# CAH7 – Carbonic anhydrase in Drosophila melanogaster

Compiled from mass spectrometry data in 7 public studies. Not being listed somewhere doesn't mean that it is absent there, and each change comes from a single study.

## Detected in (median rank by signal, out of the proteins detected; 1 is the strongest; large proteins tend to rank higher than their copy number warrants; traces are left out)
head  rank 1100 of 5100 (2 studies, 780 to 1500)
prepupa  rank 1800 of 6900 (1 study)
flight muscle  rank 1100 of 2200 (1 study)
larva  rank 1800 of 5100 (2 studies)

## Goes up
whole third instar Drosophila melanogaster larvae | heterozygous dilp1 mutation vs mtDNA mutator alone | 1.7x (n=4)

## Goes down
dissected guts of adult male Drosophila melanogaster | P. entomophila infection (6 h) vs uninfected | 1.9x (n=5)
dissected guts of adult male Drosophila melanogaster | P. entomophila infection (16 h) vs uninfected | 2.7x (n=5)
dissected guts of adult female Drosophila melanogaster | P. entomophila infection (16 h) vs uninfected | quantified only in female uninfected (n=5)

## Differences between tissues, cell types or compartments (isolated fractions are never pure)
Drosophila melanogaster | jump muscle vs flight muscle | 1.4x higher (n=2)